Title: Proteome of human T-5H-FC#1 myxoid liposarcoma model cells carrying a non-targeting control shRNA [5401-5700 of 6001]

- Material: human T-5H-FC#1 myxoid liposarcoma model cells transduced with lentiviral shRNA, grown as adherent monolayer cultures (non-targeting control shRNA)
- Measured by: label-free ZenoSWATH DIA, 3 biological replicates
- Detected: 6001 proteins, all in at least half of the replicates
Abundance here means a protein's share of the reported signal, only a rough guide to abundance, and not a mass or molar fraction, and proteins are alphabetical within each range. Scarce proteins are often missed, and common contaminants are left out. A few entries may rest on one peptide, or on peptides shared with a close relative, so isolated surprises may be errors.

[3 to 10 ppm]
symbol	accession	description
ABCB8	Q9NUT2	Mitochondrial potassium channel ATP-binding subunit
ABL1	P00519	Tyrosine-protein kinase ABL1
ACOX3	O15254	Peroxisomal acyl-coenzyme A oxidase 3
ACTR6	Q9GZN1	Actin-related protein 6
AGO1	Q9UL18	Protein argonaute-1
AGPAT4	Q9NRZ5	1-acyl-sn-glycerol-3-phosphate acyltransferase delta
AHCYL2	Q96HN2	Adenosylhomocysteinase 3
AKAP10	O43572	A-kinase anchor protein 10, mitochondrial
AKT1	P31749	RAC-alpha serine/threonine-protein kinase
ALG12	Q9BV10	Dol-P-Man:Man(7)GlcNAc(2)-PP-Dol alpha-1,6-mannosyltransferase
AMD1	P17707	S-adenosylmethionine decarboxylase proenzyme
AMZ2	Q86W34	Archaemetzincin-2
ANGEL2	Q5VTE6	Protein angel homolog 2
ANKRD49	Q8WVL7	Ankyrin repeat domain-containing protein 49
ANXA3	P12429	Annexin A3
AP1S2	P56377	AP-1 complex subunit sigma-2
ARAP3	Q8WWN8	Arf-GAP with Rho-GAP domain, ANK repeat and PH domain-containing protein 3
ARF1	P84077	ADP-ribosylation factor 1
ARHGAP10	A1A4S6	Rho GTPase-activating protein 10
ARHGAP35	Q9NRY4	Rho GTPase-activating protein 35
ARHGEF28	Q8N1W1	Rho guanine nucleotide exchange factor 28
ARL5B	Q96KC2	ADP-ribosylation factor-like protein 5B
ARL6	Q9H0F7	ADP-ribosylation factor-like protein 6
ARMH3	Q5T2E6	Armadillo-like helical domain-containing protein 3
ARRDC1	Q8N5I2	Arrestin domain-containing protein 1
ARSA	P15289	Arylsulfatase A
ASB1	Q9Y576	Ankyrin repeat and SOCS box protein 1
ATAD3B	Q5T9A4	ATPase family AAA domain-containing protein 3B
ATF7IP	Q6VMQ6	Activating transcription factor 7-interacting protein 1
ATG2A	Q2TAZ0	Autophagy-related protein 2 homolog A
ATG2B	Q96BY7	Autophagy-related protein 2 homolog B
ATP6V0A2	Q9Y487	V-type proton ATPase 116 kDa subunit a 2
ATPAF2	Q8N5M1	ATP synthase mitochondrial F1 complex assembly factor 2
B3GAT3	O94766	Galactosylgalactosylxylosylprotein 3-beta-glucuronosyltransferase 3
BACH1	O14867	Transcription regulator protein BACH1
BAG1	Q99933	BAG family molecular chaperone regulator 1
BCORL1	Q5H9F3	BCL-6 corepressor-like protein 1
BICC1	Q9H694	Protein bicaudal C homolog 1
BIRC2	Q13490	Baculoviral IAP repeat-containing protein 2
BMI1	P35226	Polycomb complex protein BMI-1
BRAWNIN	BRAWNIN	
BTN2A1	Q7KYR7	Butyrophilin subfamily 2 member A1
C18orf21	Q32NC0	UPF0711 protein C18orf21
C1orf174	Q8IYL3	UPF0688 protein C1orf174
C2CD2	Q9Y426	C2 domain-containing protein 2
CALCOCO2	Q13137	Calcium-binding and coiled-coil domain-containing protein 2
CALHM5	Q8N5C1	Calcium homeostasis modulator protein 5
CAMLG	P49069	Guided entry of tail-anchored proteins factor CAMLG
CARD19	Q96LW7	Caspase recruitment domain-containing protein 19
CARMIL1	Q5VZK9	F-actin-uncapping protein LRRC16A
CARNMT1	Q8N4J0	Carnosine N-methyltransferase
CAV2	P51636	Caveolin-2
CCDC127	Q96BQ5	Coiled-coil domain-containing protein 127
CCNT1	O60563	Cyclin-T1
CD274	Q9NZQ7	Programmed cell death 1 ligand 1
CDC25C	P30307	M-phase inducer phosphatase 3
CDK14	O94921	Cyclin-dependent kinase 14
CDK2AP1	O14519	Cyclin-dependent kinase 2-associated protein 1
CENPQ	Q7L2Z9	Centromere protein Q
CHEK2	O96017	Serine/threonine-protein kinase Chk2
CHIC2	Q9UKJ5	Cysteine-rich hydrophobic domain-containing protein 2
CHPF	Q8IZ52	Chondroitin sulfate synthase 2
CHTF8	P0CG13	Chromosome transmission fidelity protein 8 homolog
CISD3	P0C7P0	CDGSH iron-sulfur domain-containing protein 3, mitochondrial
CLASRP	Q8N2M8	CLK4-associating serine/arginine rich protein
CMPK2	Q5EBM0	UMP-CMP kinase 2, mitochondrial
CPS1	P31327	Carbamoyl-phosphate synthase [ammonia], mitochondrial
CREBBP	Q92793	CREB-binding protein
CTDSP1	Q9GZU7	Carboxy-terminal domain RNA polymerase II polypeptide A small phosphatase 1
CTNNA2	P26232	Catenin alpha-2
CUL7	Q14999	Cullin-7
DCAKD	Q8WVC6	Dephospho-CoA kinase domain-containing protein
DCUN1D3	Q8IWE4	DCN1-like protein 3
DDX10	Q13206	Probable ATP-dependent RNA helicase DDX10
DDX59	Q5T1V6	Probable ATP-dependent RNA helicase DDX59
DHRSX	Q8N5I4	Polyprenol dehydrogenase
DHX35	Q9H5Z1	Probable ATP-dependent RNA helicase DHX35
DMAC1	Q96GE9	Distal membrane-arm assembly complex protein 1
DMAC2L	Q99766	ATP synthase subunit s, mitochondrial
DOK1	Q99704	Docking protein 1
DOLPP1	Q86YN1	Dolichyldiphosphatase 1
DPP4	P27487	Dipeptidyl peptidase 4
DYM	Q7RTS9	Dymeclin
DYRK1A	Q13627	Dual specificity tyrosine-phosphorylation-regulated kinase 1A
EDRF1	Q3B7T1	Erythroid differentiation-related factor 1
ERCC6	ERCC6	
EXOG	Q9Y2C4	Nuclease EXOG, mitochondrial
EXT2	Q93063	Exostosin-2
FAM117B	Q6P1L5	Protein FAM117B
FAM133B	Q5BKY9	Protein FAM133B
FAM204A	Q9H8W3	Protein FAM204A
FAM210A	Q96ND0	Protein FAM210A
FAM3A	P98173	Protein FAM3A
FANCD2	Q9BXW9	Fanconi anemia group D2 protein
FBXO11	Q86XK2	F-box only protein 11
FKBPL	Q9UIM3	FK506-binding protein-like
FKRP	Q9H9S5	Ribitol 5-phosphate transferase FKRP
GDE1	Q9NZC3	Glycerophosphodiester phosphodiesterase 1
GGA2	Q9UJY4	ADP-ribosylation factor-binding protein GGA2
GNA12	Q03113	Guanine nucleotide-binding protein subunit alpha-12
GNG10	P50151	Guanine nucleotide-binding protein G(I)/G(S)/G(O) subunit gamma-10
GOLGA1	Q92805	Golgin subfamily A member 1
GPX4	P36969	Phospholipid hydroperoxide glutathione peroxidase GPX4
GREM1	O60565	Gremlin-1
GSTCD	Q8NEC7	Glutathione S-transferase C-terminal domain-containing protein
GTF2H4	Q92759	General transcription factor IIH subunit 4
GTPBP2	Q9BX10	GTP-binding protein 2
HS2ST1	Q7LGA3	Heparan sulfate 2-O-sulfotransferase 1
HSP90AA4P	Q58FG1	Putative heat shock protein HSP 90-alpha A4
ID3	Q02535	DNA-binding protein inhibitor ID-3
IFRD2	Q12894	Interferon-related developmental regulator 2
ILVBL	A1L0T0	2-hydroxyacyl-CoA lyase 2
INPP4A	Q96PE3	Inositol polyphosphate-4-phosphatase type I A
INPP5K	Q9BT40	Inositol polyphosphate 5-phosphatase K
ITPR3	Q14573	Inositol 1,4,5-trisphosphate-gated calcium channel ITPR3
KHDC4	Q7Z7F0	KH homology domain-containing protein 4
KIF20B	Q96Q89	Kinesin-like protein KIF20B
KIF3B	O15066	Kinesin-like protein KIF3B
KIFC3	Q9BVG8	Kinesin-like protein KIFC3
LAGE3	Q14657	EKC/KEOPS complex subunit LAGE3
LAMA4	Q16363	Laminin subunit alpha-4
LDAH	Q9H6V9	Lipid droplet-associated hydrolase
LETMD1	Q6P1Q0	LETM1 domain-containing protein 1
LPCAT4	Q643R3	Lysophospholipid acyltransferase LPCAT4
LRP8	Q14114	Low-density lipoprotein receptor-related protein 8
LRRC42	Q9Y546	Leucine-rich repeat-containing protein 42
LRRC8E	Q6NSJ5	Volume-regulated anion channel subunit LRRC8E
LTBP1	Q14766	Latent-transforming growth factor beta-binding protein 1
MACO1	Q8N5G2	Macoilin
MAP4K3	Q8IVH8	Mitogen-activated protein kinase kinase kinase kinase 3
MAPK13	O15264	Mitogen-activated protein kinase 13
MAPK8	P45983	Mitogen-activated protein kinase 8
MAZ	P56270	Myc-associated zinc finger protein
MBLAC2	Q68D91	Acyl-coenzyme A thioesterase MBLAC2
MCOLN1	Q9GZU1	Mucolipin-1
MED11	Q9P086	Mediator of RNA polymerase II transcription subunit 11
MED12	Q93074	Mediator of RNA polymerase II transcription subunit 12
MED6	O75586	Mediator of RNA polymerase II transcription subunit 6
MET	P08581	Hepatocyte growth factor receptor
MFN1	Q8IWA4	Mitofusin-1
MIB1	Q86YT6	E3 ubiquitin-protein ligase MIB1
MID1	O15344	E3 ubiquitin-protein ligase Midline-1
MINK1	Q8N4C8	Misshapen-like kinase 1
MIOS	Q9NXC5	GATOR2 complex protein MIOS
MND1	Q9BWT6	Meiotic nuclear division protein 1 homolog
MSRB2	Q9Y3D2	Methionine-R-sulfoxide reductase B2, mitochondrial
MTMR14	Q8NCE2	Phosphatidylinositol-3,5-bisphosphate 3-phosphatase MTMR14
NAA16	Q6N069	N-alpha-acetyltransferase 16, NatA auxiliary subunit
NADK	O95544	NAD kinase
NADSYN1	Q6IA69	Glutamine-dependent NAD(+) synthetase
NAPRT	Q6XQN6	Nicotinate phosphoribosyltransferase
NCKIPSD	Q9NZQ3	NCK-interacting protein with SH3 domain
NFRKB	Q6P4R8	Nuclear factor related to kappa-B-binding protein
NLRP1	Q9C000	NACHT, LRR and PYD domains-containing protein 1
NSMCE3	Q96MG7	Non-structural maintenance of chromosomes element 3 homolog
OSGEPL1	Q9H4B0	tRNA N6-adenosine threonylcarbamoyltransferase, mitochondrial
OXNAD1	Q96HP4	Oxidoreductase NAD-binding domain-containing protein 1
OXR1	Q8N573	Oxidation resistance protein 1
P3H2	Q8IVL5	Prolyl 3-hydroxylase 2
PAM	P19021	Peptidyl-glycine alpha-amidating monooxygenase
PARP10	Q53GL7	Protein mono-ADP-ribosyltransferase PARP10
PARP12	Q9H0J9	Protein mono-ADP-ribosyltransferase PARP12
PAXBP1	Q9Y5B6	PAX3- and PAX7-binding protein 1
PCF11	O94913	Pre-mRNA cleavage complex 2 protein Pcf11
PCNT	O95613	Pericentrin
PDCD1LG2	Q9BQ51	Programmed cell death 1 ligand 2
PDCD2	Q16342	Programmed cell death protein 2
PDK1	Q15118	[Pyruvate dehydrogenase (acetyl-transferring)] kinase isozyme 1, mitochondrial
PFKFB3	Q16875	6-phosphofructo-2-kinase/fructose-2,6-bisphosphatase 3
PGAP4	Q9BRR3	GPI-N-acetylgalactosamine transferase PGAP4
PIK3CA	P42336	Phosphatidylinositol 4,5-bisphosphate 3-kinase catalytic subunit alpha isoform
PIK3R2	O00459	Phosphatidylinositol 3-kinase regulatory subunit beta
PIP5K1C	O60331	Phosphatidylinositol 4-phosphate 5-kinase type-1 gamma
PLA2G15	Q8NCC3	Lysosomal phospholipase A and acyltransferase
PLTP	P55058	Phospholipid transfer protein
PNKD	Q8N490	Probable thioesterase PNKD
POLR3E	Q9NVU0	DNA-directed RNA polymerase III subunit RPC5
PPP2R2D	Q66LE6	Serine/threonine-protein phosphatase 2A 55 kDa regulatory subunit B delta isoform
PRKACB	P22694	cAMP-dependent protein kinase catalytic subunit beta
PRMT7	Q9NVM4	Protein arginine N-methyltransferase 7
PRR11	Q96HE9	Proline-rich protein 11
PRXL2A	Q9BRX8	Peroxiredoxin-like 2A
PTEN	P60484	Phosphatidylinositol 3,4,5-trisphosphate 3-phosphatase and dual-specificity protein phosphatase PTEN
PTER	Q96BW5	N-acetyltaurine hydrolase
PTPRA	P18433	Receptor-type tyrosine-protein phosphatase alpha
PTPRE	P23469	Receptor-type tyrosine-protein phosphatase epsilon
RAB11FIP1	Q6WKZ4	Rab11 family-interacting protein 1
RAB28	P51157	Ras-related protein Rab-28
RAD51	Q06609	DNA repair protein RAD51 homolog 1
RAI1	Q7Z5J4	Retinoic acid-induced protein 1
RALGAPB	Q86X10	Ral GTPase-activating protein subunit beta
RCAN1	P53805	Calcipressin-1
RCE1	Q9Y256	CAAX prenyl protease 2
REL	Q04864	Proto-oncogene c-Rel
RETSAT	Q6NUM9	All-trans-retinol 13,14-reductase
RICTOR	Q6R327	Rapamycin-insensitive companion of mTOR
RMC1	Q96DM3	Regulator of MON1-CCZ1 complex
RNF14	Q9UBS8	E3 ubiquitin-protein ligase RNF14
RRAGA	Q7L523	Ras-related GTP-binding protein A
RRAGC	Q9HB90	Ras-related GTP-binding protein C
RSL24D1	Q9UHA3	Probable ribosome biogenesis protein RLP24
RUSF1	Q96GQ5	RUS family member 1
SACS	Q9NZJ4	Sacsin
SBF1	O95248	Myotubularin-related protein 5
SCD5	Q86SK9	Stearoyl-CoA desaturase 5
SCO2	O43819	Protein SCO2 homolog, mitochondrial
SELENOK	Q9Y6D0	Selenoprotein K
SESN2	P58004	Sestrin-2
SETDB1	Q15047	Histone-lysine N-methyltransferase SETDB1
SETX	Q7Z333	Probable helicase senataxin
SGPP1	Q9BX95	Sphingosine-1-phosphate phosphatase 1
SH2B3	Q9UQQ2	SH2B adapter protein 3
SIKE1	Q9BRV8	Suppressor of IKBKE 1
SLC11A2	P49281	Natural resistance-associated macrophage protein 2
SLC15A4	Q8N697	Solute carrier family 15 member 4
SLC29A1	Q99808	Equilibrative nucleoside transporter 1
SLC35F6	Q8N357	Solute carrier family 35 member F6
SLC38A7	Q9NVC3	Sodium-coupled neutral amino acid transporter 7
SLC49A4	Q96SL1	Solute carrier family 49 member 4
SLC5A3	P53794	Sodium/myo-inositol cotransporter
SMARCD3	Q6STE5	SWI/SNF-related matrix-associated actin-dependent regulator of chromatin subfamily D member 3
SMC5	Q8IY18	Structural maintenance of chromosomes protein 5
SMG5	Q9UPR3	Nonsense-mediated mRNA decay factor SMG5
SMYD2	Q9NRG4	N-lysine methyltransferase SMYD2
SMYD3	Q9H7B4	Histone-lysine N-methyltransferase SMYD3
SNIP1	Q8TAD8	Smad nuclear-interacting protein 1
SNX30	Q5VWJ9	Sorting nexin-30
SPAST	Q9UBP0	Spastin
SPECC1	Q5M775	Cytospin-B
SPG7	Q9UQ90	Mitochondrial inner membrane m-AAA protease component paraplegin
SPIRE1	Q08AE8	Protein spire homolog 1
SPOCK1	Q08629	Testican-1
SQLE	Q14534	Squalene monooxygenase
SRF	P11831	Serum response factor
STAMBPL1	Q96FJ0	AMSH-like protease
STAT5B	P51692	Signal transducer and activator of transcription 5B
STX10	O60499	Syntaxin-10
STXBP4	Q6ZWJ1	Syntaxin-binding protein 4
SUPT7L	O94864	STAGA complex 65 subunit gamma
SVIL	O95425	Supervillin
SYDE1	Q6ZW31	Rho GTPase-activating protein SYDE1
SYVN1	Q86TM6	E3 ubiquitin-protein ligase synoviolin
TACC2	O95359	Transforming acidic coiled-coil-containing protein 2
TADA3	O75528	Transcriptional adapter 3
TAF10	Q12962	Transcription initiation factor TFIID subunit 10
TAF12	Q16514	Transcription initiation factor TFIID subunit 12
TAF4	O00268	Transcription initiation factor TFIID subunit 4
TAF5	Q15542	Transcription initiation factor TFIID subunit 5
TAF8	Q7Z7C8	Transcription initiation factor TFIID subunit 8
TAOK2	Q9UL54	Serine/threonine-protein kinase TAO2
TBC1D4	O60343	TBC1 domain family member 4
TBCEL	Q5QJ74	Tubulin-specific chaperone cofactor E-like protein
TCF12	Q99081	Transcription factor 12
TGS1	Q96RS0	Trimethylguanosine synthase
THBD	P07204	Thrombomodulin
TK2	O00142	Thymidine kinase 2, mitochondrial
TLE5	Q08117	TLE family member 5
TLK1	Q9UKI8	Serine/threonine-protein kinase tousled-like 1
TMEM126B	Q8IUX1	Complex I assembly factor TMEM126B, mitochondrial
TMEM131	Q92545	Transmembrane protein 131
TMEM179B	Q7Z7N9	Transmembrane protein 179B
TMEM245	Q9H330	Transmembrane protein 245
TMEM35A	Q53FP2	Novel acetylcholine receptor chaperone
TMEM50A	O95807	Transmembrane protein 50A
TONSL	Q96HA7	Tonsoku-like protein
TOR2A	TOR2A	
TRAM2	Q15035	Translocating chain-associated membrane protein 2
TRAPPC11	Q7Z392	Trafficking protein particle complex subunit 11
TRAPPC13	A5PLN9	Trafficking protein particle complex subunit 13
TRIM14	Q14142	Tripartite motif-containing protein 14
TTC13	Q8NBP0	Tetratricopeptide repeat protein 13
TTL	Q8NG68	Tubulin--tyrosine ligase
TUT7	Q5VYS8	Terminal uridylyltransferase 7
TYW3	Q6IPR3	tRNA wybutosine-synthesizing protein 3 homolog
UBAC1	Q9BSL1	Ubiquitin-associated domain-containing protein 1
UNC119	Q13432	Protein unc-119 homolog A
URB1	O60287	Nucleolar pre-ribosomal-associated protein 1
USP25	Q9UHP3	Ubiquitin carboxyl-terminal hydrolase 25
UXS1	Q8NBZ7	UDP-glucuronic acid decarboxylase 1
VPS8	Q8N3P4	Vacuolar protein sorting-associated protein 8 homolog
WASHC2A	Q641Q2	WASH complex subunit 2A
WASHC2C	Q9Y4E1	WASH complex subunit 2C
WDFY2	Q96P53	WD repeat and FYVE domain-containing protein 2
WDR46	O15213	WD repeat-containing protein 46
WDR76	Q9H967	WD repeat-containing protein 76
WDSUB1	Q8N9V3	WD repeat, SAM and U-box domain-containing protein 1
WNK4	Q96J92	Serine/threonine-protein kinase WNK4
WRAP53	Q9BUR4	Telomerase Cajal body protein 1
YAF2	Q8IY57	YY1-associated factor 2
ZBTB21	Q9ULJ3	Zinc finger and BTB domain-containing protein 21
ZCCHC9	Q8N567	Zinc finger CCHC domain-containing protein 9
ZDHHC13	Q8IUH4	Palmitoyltransferase ZDHHC13
ZEB2	O60315	Zinc finger E-box-binding homeobox 2
ZFC3H1	O60293	Zinc finger C3H1 domain-containing protein
ZFP64	Q9NTW7	Zinc finger protein 64
ZMYM1	Q5SVZ6	Zinc finger MYM-type protein 1
ZNF143	P52747	Zinc finger protein 143
ZNF346	Q9UL40	Zinc finger protein 346
ZNF532	Q9HCE3	Zinc finger protein 532
ZNRF2	Q8NHG8	E3 ubiquitin-protein ligase ZNRF2